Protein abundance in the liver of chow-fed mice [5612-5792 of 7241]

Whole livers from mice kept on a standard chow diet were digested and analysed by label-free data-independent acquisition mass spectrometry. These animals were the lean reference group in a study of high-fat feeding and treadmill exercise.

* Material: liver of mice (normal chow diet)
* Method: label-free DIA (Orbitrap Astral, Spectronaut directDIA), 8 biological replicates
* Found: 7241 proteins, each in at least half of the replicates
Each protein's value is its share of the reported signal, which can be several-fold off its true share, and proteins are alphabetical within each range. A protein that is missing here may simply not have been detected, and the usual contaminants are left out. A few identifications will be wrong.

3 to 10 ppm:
* Abi3
* Adck2
* Add2
* Aldh3b1
* Alg6
* Alpk3
* Anapc7
* Ankrd46
* Anxa13
* Ap5m1
* Apbb1ip
* Arhgap24
* Atf7ip
* Atg13
* Atp2b4
* Bin2
* Bmal1
* Bok
* Borcs8
* Bscl2
* Bud23
* Cbfb
* Cbl
* Cblb
* Ccnl2
* Cdc42bpg
* Cdc42ep4
* Cdk13
* Chmp6
* Cib1
* Clca3a1
* COA4
* Cox18
* Ctdspl2
* Ctu2
* Cwc27
* Cyria
* Dapk3
* Ddo
* Dennd2b
* Dennd2d
* Dgkq
* Dipk1a
* Dis3l
* Dnase1l3
* Dock11
* Eed
* Efnb1
* Elmo1
* Fnbp4
* Gab1
* Gemin5
* Gfap
* Gigyf1
* Golph3l
* Gpn1
* Gpr107
* Gtpbp10
* Hcfc2
* Hexim1
* Ids
* Inhbe
* Inppl1
* Ints12
* Ints14
* Irag1
* Itgb5
* Jmjd7
* Jpt2
* Kcnn2
* Khdc4
* Lpl
* Lrch1
* Lrrc14
* Lrsam1
* Lsm14b
* Map4k4
* Map7d1
* Mark2
* Mars2
* Mcm3ap
* Mcm6
* Mcpt4
* Mettl5
* Mid1ip1
* Mrtfa
* Nab2
* Nacc1
* Nbeal2
* Ncbp3
* Ncdn
* Nlrp6
* Npr2
* Nr2c2ap
* Nvl
* Ocln
* Osbpl3
* P01671, Ig kappa chain V-III region PC 7175
* Pals1
* Parp10
* Pcif1
* Pcnp
* Pcyox1l
* Pde5a
* Pdlim3
* Pdpk1
* Pdxp
* Pex2
* Pid1
* Pigb
* Pip4p2
* Plgrkt
* Plxnd1
* Pnpla2
* Polb
* Polrmt
* Pomgnt1
* Pou2f1
* Ppara
* Ppfia3
* Prmt7
* Prrc2a
* Pstk
* Rab33b
* Rapgef4
* Rbbp6
* Rbck1
* Rbm10
* Rcbtb1
* Rdh5
* Rhd
* Ring1
* Rpusd4
* Rrp8
* Selenop
* Sft2d2
* Sh2b1
* Shroom1
* Sik3
* Slc16a2
* Slc2a8
* Slc35a1
* Slc39a4
* Slc44a3
* Smarcal1
* Smg7
* Smg9
* Smn1
* Smoc1
* Smug1
* Snca
* Spns1
* Spout1
* Sppl2a
* Ssh3
* Sting1
* Stk25
* Ston1
* Ston2
* Tax1bp1
* Tbk1
* Tbxas1
* Tdp2
* Tdrkh
* Tmem131
* Tmem38b
* Tmem63a
* Ttc4
* Ttc9c
* Tyms
* Usp34
* Utp4
* Vav1
* Wdr20
* Wdr3
* Wdr6
* Wdr74
* Wipi1
* Yeats2
* Ythdf1
* Znf592